## Xenopus tropicalis iars1 (isoleucine--tRNA ligase)

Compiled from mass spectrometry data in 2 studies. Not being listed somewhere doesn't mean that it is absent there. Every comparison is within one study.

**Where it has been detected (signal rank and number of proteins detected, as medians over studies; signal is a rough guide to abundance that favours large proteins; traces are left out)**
- toe tip with claw; rank 570 of 2100 (1 study)
- back skin; rank 820 of 2100 (1 study)
- toe tip; rank 1200 of 2300 (1 study)

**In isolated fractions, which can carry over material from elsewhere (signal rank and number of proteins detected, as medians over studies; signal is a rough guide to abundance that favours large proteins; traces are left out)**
- skin, stratum corneum; rank 120 of 1200 (1 study)

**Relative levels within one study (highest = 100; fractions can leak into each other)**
- toe tip with claw 100, back skin 39, toe tip 16

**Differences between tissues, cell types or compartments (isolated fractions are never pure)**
- clawless outer toe tips vs back skin — Xenopus tropicalis — 2.5x lower (n=3)